Mus musculus Meprin A subunit beta (Mep1b)

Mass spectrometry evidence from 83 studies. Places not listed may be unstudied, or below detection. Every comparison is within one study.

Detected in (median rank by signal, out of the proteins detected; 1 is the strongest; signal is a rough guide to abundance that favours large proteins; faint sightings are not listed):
- feces (Mus musculus with microbial community): no. 27 of 170 (1 study)
- intestinal smooth muscle: no. 73 of 960 (1 study)
- urine: no. 55 of 500 (8 studies, middle half 48 to 89)
- small intestine epithelium: no. 170 of 4200 (2 studies, 140 to 200)
- feces: no. 62 of 560 (2 studies, 28 to 96)
- cecal contents (microbial community with Mus musculus): no. 160 of 1800 (1 study)
- kidney: no. 290 of 4800 (28 studies, middle half 180 to 410)
- feces (microbial community with Mus musculus): no. 94 of 500 (4 studies, 37 to 110)
- intestinal villus: no. 150 of 1000 (1 study)
- jejunum: no. 350 of 4500 (4 studies, 160 to 880)
- intestinal juice: no. 150 of 360 (1 study)
- intestine: no. 730 of 6000 (4 studies, 540 to 1400)
- kidney cortex: no. 440 of 1700 (1 study)
- ileum: no. 510 of 1600 (3 studies, 470 to 590)
- small intestine: no. 1200 of 6000 (2 studies, 630 to 1800)
- intestinal epithelial cells: no. 1500 of 7300 (1 study)
- abscess interface (Mus musculus with Staphylococcus aureus): no. 850 of 2200 (1 study)
- ileum (Mus musculus with Schistosoma mansoni): no. 600 of 1100 (1 study)
- intestinal crypt (Paneth cell-enriched): no. 580 of 1000 (1 study)
- kidney tubules: no. 1600 of 6100 (2 studies, 1400 to 1800)
- intestinal organoids: no. 1500 of 4400 (2 studies, 1000 to 1900)
- kidney (Mus musculus with Mouse kidney parvovirus): no. 1100 of 2100 (1 study)
- glomeruli: no. 2400 of 9700 (1 study)
- intestinal crypts: no. 1600 of 3800 (2 studies, 810 to 2400)
- glomerulus: no. 2000 of 5100 (2 studies, 1900 to 2100)
- colon epithelial cells: no. 2400 of 6800 (3 studies, 2300 to 3200)
- cecum: no. 2000 of 4200 (1 study)
- colon epithelium (Mus musculus with Citrobacter rodentium): no. 3100 of 6300 (1 study)
- distal colon: no. 3200 of 6000 (1 study)
- large intestine: no. 3900 of 7300 (1 study)
- kidney glomerulus: no. 4400 of 8800 (1 study)
- proximal colon: no. 3900 of 5900 (1 study)
- colon: no. 5100 of 7500 (1 study)

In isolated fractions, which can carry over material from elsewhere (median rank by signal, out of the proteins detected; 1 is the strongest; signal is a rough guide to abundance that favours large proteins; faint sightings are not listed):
- kidney, integral membranes: no. 56 of 1700 (1 study)
- intestine, integral membranes: no. 90 of 1900 (1 study)
- kidney, extracted fraction: no. 110 of 2300 (1 study)
- kidney tubular epithelial cells, mitochondria: no. 160 of 1400 (1 study)
- feces, extracellular proteins (Mus musculus with microbial community): no. 99 of 370 (1 study)
- small intestine, extracellular vesicles: no. 230 of 900 (1 study)
- intestinal organoids, mitochondria: no. 540 of 2700 (1 study)
- kidney, nuclear extract: no. 940 of 7200 (1 study)

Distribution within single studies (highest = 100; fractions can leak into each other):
- kidney 100, brain 6, liver 5
- intestinal smooth muscle 100, intestinal villus 54, intestinal crypt (Paneth cell-enriched) 10
- kidney 100
- kidney 100, liver 12, brain 9
- kidney 100, small intestine 25, large intestine 8

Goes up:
- cecum of adult female C57BL/6J mice | germ-free vs conventional microbiota | 5.2× (n=7)
- faeces of mice | high-fat diet vs control diet | 2.6× (n=9)
- mini-gut organoids grown from mouse Lgr5+ intestinal stem cells in Matrigel | differentiated enterocyte-like state (Wnt inhibition with IWP-2) vs crypt-like state (Wnt stimulation with CHIR99021) | 120× (n=3)
- mini-gut organoids grown in Matrigel from mouse Lgr5+ intestinal stem cells | differentiated (Wnt inhibition, IWP-2) vs crypt-like (Wnt stimulation, CHIR99021) | 110× (n=3)
- small intestinal organoids from VillinCreER T2 Cdk8 flox/flox Cdk19 knockout mice | 4-OHT-induced Cdk8 deletion (Cdk8/19 knockout) vs ethanol vehicle | 1.7× (n=3)
- kidney of C57BL/6J mice | 4 weeks vs 1 week of age | 2.9× (n=10)

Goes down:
- EpCAM+ colonic epithelial cells sorted from distal colon of C57BL/6 mice | wild-type C. rodentium-attached cells (6 dpi) vs uninfected | 1.4× (n=3)
- EpCAM+ colonic epithelial cells sorted from distal colon of C57BL/6 mice | CRM12 C. rodentium-attached cells (6 dpi) vs uninfected | 1.3× (n=3)
- faeces of mice | 2'-fucosyllactose supplementation vs none, both on a high-fat diet | 5.8× (n=9)
- intestinal epithelial cells isolated from the colon of mice | wild-type Citrobacter rodentium infection vs uninfected | 1.3× (n=2)
- kidney of adult mice | unilateral ureteral obstruction vs sham operation | 35× (n=5)
- kidney of adult mice | high-fat diet vs standard diet, in wild-type mice | 1.5× (n=4)
- kidney of male mice | ischemia-reperfusion injury vs sham, both on methionine-deprived diet | 2× (n=3)
- kidney of mice with hepatocyte-specific Uox deletion and control mice | liver-specific Uox knockout vs control | 1.7× (n=6)

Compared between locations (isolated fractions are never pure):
- laser-capture microdissected regions of mouse small intestine | crypt region (Paneth cell-enriched) vs villi | 4.9× lower (n=3)
- laser-capture microdissected regions of mouse small intestine | crypt region (Paneth cell-enriched) vs smooth muscle | 8.3× lower (n=3)
- Mus musculus | villi vs crypts, both pair-fed | 5.1× higher (n=7)
- Mus musculus ribosomes | kidney vs liver | quantified only in Kidney (n=4)
- Mus musculus | kidney vs brain | 17× higher (n=2)
- Mus musculus | kidney vs brain | 10× higher (n=2)
- Mus musculus nuclear extract | kidney vs liver, ZT4 | quantified only in Kidney ZT4 (n=3)
- Mus musculus nuclear extract | kidney vs liver, ZT7 | quantified only in Kidney ZT7 (n=3)
- Mus musculus | Lgr5-high cells vs Lgr5-low cells | 3.3× lower (n=12)
- Mus musculus | lung vs kidney | quantified only in kidney (n=3)
- Mus musculus | epithelial cell-enriched fraction vs whole jejunum tissue | 2.4× higher (n=9)